Title: STK38L (Serine/threonine-protein kinase 38-like) in Homo sapiens [Q9Y2H1] (entries 1 to 189 of 379)

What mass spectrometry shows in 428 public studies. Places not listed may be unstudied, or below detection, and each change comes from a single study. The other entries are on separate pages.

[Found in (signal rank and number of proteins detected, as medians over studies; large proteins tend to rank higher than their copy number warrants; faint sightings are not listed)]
* 2-cell embryo; rank 1100 of 6100 (1 study)
* germinal vesicle oocytes; rank 1200 of 6000 (1 study)
* left atrium; rank 1300 of 5300 (1 study)
* prefrontal cortex; rank 1700 of 8500 (1 study)
* HMy2.C1R cells; rank 1700 of 7700 (1 study)
* peripheral blood leukocytes; rank 1300 of 4100 (1 study)
* adipose tissue mast cells; rank 1200 of 3000 (1 study)
* LS1034 cells; rank 1900 of 7900 (1 study)
* THP-1 cells (Homo sapiens with Mycobacterium marinum); rank 1200 of 3100 (1 study)
* skin mast cells; rank 1200 of 2900 (1 study)
* oocytes; rank 960 of 1900 (1 study)
* synovial membrane; rank 1900 of 7000 (1 study)
* interventricular septum; rank 1700 of 5400 (1 study)
* right atrium; rank 1700 of 5200 (2 studies, 1600 to 1700)
* SW620 cells; rank 1900 of 6700 (4 studies, 1500 to 2400)
* left ventricle myocardium; rank 1200 of 2700 (1 study)
* subcutaneous adipose tissue; rank 1500 of 3900 (1 study)
* T2 cells; rank 1600 of 4700 (1 study)
* HT-29 cells; rank 2300 of 9100 (3 studies, 1800 to 4100)
* THP-1 macrophages (Homo sapiens with Vaccinia virus); rank 2100 of 7200 (1 study)
* heart left ventricle; rank 2000 of 6800 (2 studies, 1800 to 2200)
* dorsolateral prefrontal cortex; rank 1300 of 2800 (1 study)
* blood; rank 1500 of 3400 (1 study)
* midbrain organoids; rank 2000 of 6300 (1 study)
* cartilage chondrocytes; rank 1400 of 3100 (1 study)
* GP2d cells; rank 2000 of 6200 (1 study)
* femoral artery; rank 1600 of 3600 (1 study)
* iPSC-derived microglia; rank 2200 of 6700 (2 studies, 2200 to 2300)
* SW480 cells; rank 2400 of 7900 (5 studies, 2100 to 4200)
* entorhinal cortex; rank 1900 of 4800 (1 study)
* colorectal cancer organoids; rank 2200 of 6300 (2 studies, 2100 to 2400)
* gastric cancer cell lines; rank 2400 of 7500 (1 study)
* iPSC-derived retinal pigment epithelium; rank 2500 of 7600 (1 study)
* SW1463 cells; rank 2600 of 8600 (1 study)
* SNU-C5 cells (Homo sapiens with Escherichia coli); rank 2700 of 9100 (1 study)
* myocardium; rank 2200 of 6000 (1 study)
* articular chondrocytes; rank 2400 of 7200 (1 study)
* left atrial appendage; rank 1300 of 2200 (1 study)
* infrarenal aorta; rank 1400 of 2300 (1 study)
* microglia; rank 2500 of 7200 (1 study)
* organotypic epidermis; rank 2400 of 6700 (1 study)
* Jurkat cells; rank 2400 of 6700 (12 studies, middle half 2200 to 3200)
* PSN1 cells; rank 2800 of 8900 (1 study)
* right ventricle myocardium; rank 1500 of 2600 (1 study)
* limbal epithelial stem cells; rank 1900 of 4100 (1 study)
* cultured cancer cells; rank 2800 of 8300 (1 study)
* SNU-C5 cells; rank 2700 of 8000 (1 study)
* SD-1 cells; rank 2300 of 5700 (1 study)
* white matter; rank 2200 of 5200 (2 studies, 2000 to 2400)
* frontal cortex; rank 2200 of 5300 (2 studies, 2000 to 2400)
* valve interstitial cells; rank 2700 of 7600 (1 study)
* SEM cells; rank 2800 of 8100 (1 study)
* skin organoid epidermis; rank 2600 of 7100 (1 study)
* left ventricle; rank 2200 of 5000 (5 studies, 1600 to 3300)
* premotor cortex; rank 1900 of 3700 (1 study)
* NB4 cells; rank 2200 of 4900 (2 studies, 1700 to 2800)
* SaOS-2 cells; rank 2700 of 7000 (1 study)
* RKO cells; rank 2700 of 7000 (5 studies, 180 to 4300)
* temporal cortex; rank 2200 of 4800 (2 studies, 1900 to 2600)
* dermal microvascular endothelial cells; rank 2600 of 6500 (1 study)
* iPSC-derived cardioids; rank 2200 of 4600 (1 study)
* JeKo-1 cells; rank 2400 of 5500 (1 study)
* MFM223 and MDA-MB-231 cells; rank 2800 of 6900 (1 study)
* pancreatic tumor; rank 3000 of 8200 (2 studies, 2700 to 3400)
* retinal pigment epithelium; rank 2800 of 7100 (1 study)
* keratinocytes; rank 2100 of 3800 (1 study)
* Caco-2 cells; rank 2800 of 6800 (3 studies, 500 to 5000)
* thoracic aorta; rank 2800 of 6800 (1 study)
* CA1 region of hippocampus; rank 2500 of 5300 (1 study)
* MM.1S cells; rank 2600 of 5900 (7 studies, 1700 to 3800)
* substantia nigra; rank 2400 of 5000 (2 studies, 2200 to 2700)
* skeletal muscle; rank 2400 of 4700 (3 studies, 2000 to 2600)
* neutrophils; rank 2500 of 5000 (1 study)
* LNCaP AI cells; rank 2900 of 6700 (1 study)
* astrocytes; rank 2600 of 5600 (1 study)
* aortic valve; rank 2200 of 3800 (1 study)
* peripheral blood mononuclear cells; rank 2800 of 6300 (3 studies, 2500 to 3700)
* occipital artery; rank 2300 of 4200 (1 study)
* MOLT-4 cells; rank 2800 of 6100 (1 study)
* bronchial epithelial cells (Homo sapiens with Severe acute respiratory syndrome-related coronavirus); rank 2600 of 5400 (1 study)
* kidney tubular epithelial cells; rank 3500 of 9200 (1 study)
* THP-1 macrophages; rank 2600 of 5200 (4 studies, 1600 to 2900)
* embryoid bodies; rank 3100 of 7200 (1 study)
* Purkinje cells; rank 2100 of 3400 (1 study)
* ARPE-19 cells; rank 3000 of 6600 (2 studies, 2600 to 3400)
* KM12 cells; rank 2400 of 4300 (1 study)
* temporal artery; rank 2400 of 4200 (1 study)
* blood neutrophils; rank 2400 of 4300 (4 studies, 2100 to 2600)
* sperm; rank 3100 of 6800 (2 studies, 2100 to 4000)
* colon; rank 2800 of 5600 (2 studies, 2600 to 3000)
* RC-K8 cells; rank 3300 of 7800 (1 study)
* glioma stem cells; rank 3500 of 8500 (2 studies, 2600 to 4300)
* parietal cortex; rank 2300 of 3700 (1 study)
* bronchoalveolar lavage fluid; rank 2600 of 4600 (1 study)
* bone marrow mesenchymal stromal cells; rank 2900 of 5800 (1 study)
* skin tumor; rank 3000 of 6500 (1 study)
* KURAMOCHI cells; rank 2700 of 5100 (1 study)
* coronary artery smooth muscle cells; rank 2300 of 3800 (1 study)
* bronchial epithelial cells (Homo sapiens with Severe acute respiratory syndrome coronavirus 2); rank 2800 of 5400 (1 study)
* EA.hy926 cells; rank 3400 of 7900 (2 studies, 3000 to 3700)
* perirhinal cortex; rank 2700 of 4900 (1 study)
* bronchial epithelial cells; rank 2800 of 5500 (1 study)
* metastatic pancreatic ductal adenocarcinoma tumor; rank 3200 of 7000 (1 study)
* pancreatic islets; rank 2900 of 5800 (2 studies, 2400 to 3400)
* cultured adipocytes; rank 3000 of 6000 (1 study)
* cerebral organoids; rank 3300 of 7300 (2 studies, 3100 to 3500)
* esophagus; rank 3000 of 6000 (1 study)
* differentiated neural progenitor cells; rank 3000 of 5900 (1 study)
* MEL202 R625G-DEG cells; rank 3500 of 7900 (1 study)
* naive pluripotent stem cells; rank 2600 of 4300 (1 study)
* trophectoderm-like cells; rank 3700 of 8600 (1 study)
* lung; rank 3900 of 9800 (2 studies, 2900 to 4900)
* KBM-7 cells; rank 3500 of 7500 (1 study)
* cerebral cortex; rank 3000 of 5500 (4 studies, 2300 to 3400)
* iPSC-derived astrocytes (Homo sapiens with JC polyomavirus); rank 3500 of 7600 (1 study)
* lentoid bodies; rank 3700 of 8700 (1 study)
* brainstem; rank 2600 of 4000 (1 study)
* SeAx cells; rank 2400 of 3500 (1 study)
* KGN cells; rank 2800 of 4600 (2 studies, 2300 to 3200)
* cerebellum; rank 2500 of 3800 (2 studies, 2500 to 2600)
* fibroblasts (Homo sapiens with Murine respirovirus); rank 3500 of 7300 (1 study)
* lymphoma cell lines; rank 3900 of 9100 (1 study)
* cardiac organoids; rank 3000 of 5200 (2 studies, 2600 to 3400)
* brain; rank 2900 of 5100 (3 studies, 1800 to 3000)
* right atrial appendage; rank 2600 of 3900 (1 study)
* Ishikawa cells; rank 3400 of 6800 (1 study)
* cortical organoids; rank 2900 of 4900 (3 studies, 2400 to 3700)
* HepG2 cells; rank 3800 of 8200 (5 studies, 1700 to 5500)
* glioblastoma; rank 3800 of 8300 (2 studies, 3700 to 3900)
* HPAC cells; rank 3300 of 6100 (1 study)
* hippocampus; rank 2700 of 4200 (3 studies, 2400 to 2900)
* K029A cells; rank 3400 of 6600 (1 study)
* colorectal tumor; rank 3800 of 8000 (2 studies, 2900 to 4600)
* astrocytes (Homo sapiens with Severe acute respiratory syndrome coronavirus 2); rank 3100 of 5600 (1 study)
* SK-MEL-2 cells; rank 3400 of 6600 (1 study)
* heart; rank 2800 of 4300 (2 studies, 2700 to 2900)
* LPS141 cells; rank 3500 of 6600 (1 study)
* 22Rv1 cells; rank 3500 of 6700 (3 studies, 2800 to 4800)
* LNCaP cells; rank 3500 of 6600 (3 studies, 2900 to 5900)
* mesangial cells; rank 3500 of 6800 (1 study)
* embryonic stem cells; rank 3900 of 8100 (4 studies, 3300 to 4600)
* telencephalic organoids; rank 3300 of 5900 (1 study)
* osteosarcoma cells; rank 3600 of 7100 (1 study)
* KM12C cells; rank 3500 of 6800 (1 study)
* HAP1 cells; rank 3700 of 7200 (6 studies, 3500 to 5500)
* OCI-Ly1 cells; rank 3900 of 7900 (1 study)
* HFFF-TERT fibroblasts (Homo sapiens with human cytomegalovirus); rank 3300 of 5800 (1 study)
* astrocytes (Homo sapiens with Human immunodeficiency virus 1 with Severe acute respiratory syndrome coronavirus 2); rank 3300 of 5600 (1 study)
* GAMG cells; rank 3700 of 7000 (2 studies, 3000 to 4300)
* NALM-6 cells; rank 4000 of 8100 (1 study)
* liver; rank 3700 of 7000 (3 studies, 3600 to 4200)
* WM239A cells; rank 3700 of 7200 (1 study)
* kidney tubulointerstitium; rank 3700 of 6800 (1 study)
* placenta barrier model; rank 3700 of 7000 (1 study)
* hippocampal graft (Homo sapiens with Mus musculus); rank 3900 of 7600 (1 study)
* induced neurons; rank 3900 of 7600 (3 studies, 3100 to 4700)
* HepAD38 cells; rank 3000 of 4400 (1 study)
* LGG275 astrocytoma cells; rank 3300 of 5300 (1 study)
* prostate cancer cells; rank 4400 of 9600 (1 study)
* fibroblasts; rank 3800 of 7000 (2 studies, 3400 to 4100)
* NT2-D1 cells; rank 3200 of 5000 (1 study)
* HEK293 cells; rank 3900 of 7200 (19 studies, middle half 3500 to 4200)
* melanoma cells; rank 3900 of 7400 (1 study)
* ML-2 cells; rank 3500 of 5800 (1 study)
* prostate cancer organoids; rank 3900 of 7100 (1 study)
* ovarian tumor; rank 4100 of 8100 (2 studies, 3500 to 4700)
* 1321N1 cells; rank 4800 of 11000 (1 study)
* PC-3 cells; rank 3900 of 7200 (6 studies, 3000 to 4300)
* colon organoids; rank 4000 of 7500 (1 study)
* kidney cortex; rank 3600 of 6200 (1 study)
* CD34+ hematopoietic stem/progenitor cells; rank 3900 of 7000 (1 study)
* H460 cells; rank 3800 of 6500 (1 study)
* bone marrow plasma cells; rank 3600 of 5900 (1 study)
* endothelial colony forming cells; rank 4200 of 8300 (1 study)
* giant cell tumor of bone cells; rank 3900 of 7000 (1 study)
* dentate gyrus; rank 3300 of 4900 (1 study)
* monocyte-derived macrophages; rank 3500 of 5700 (1 study)
* SK-N-SH cells (Homo sapiens with Severe acute respiratory syndrome coronavirus 2); rank 3200 of 4600 (1 study)
* KM12SM cells; rank 3800 of 6700 (1 study)
* HUVEC; rank 4300 of 8500 (3 studies, 4100 to 4900)
* exocrine pancreas; rank 3900 of 6700 (1 study)
* stem cell-derived cerebral organoids; rank 3500 of 5600 (1 study)
* Mast97 cells; rank 4400 of 8700 (1 study)
* A375 cells; rank 4200 of 8000 (5 studies, 3400 to 4600)
* iPSC-derived endothelial cells; rank 3900 of 6700 (1 study)
* QBI-293 cells; rank 4000 of 7000 (1 study)
* NCI-H1568 cells; rank 4000 of 7200 (1 study)
* MAST109 cells; rank 4500 of 8700 (1 study)
* ME-1 cells; rank 3600 of 5800 (1 study)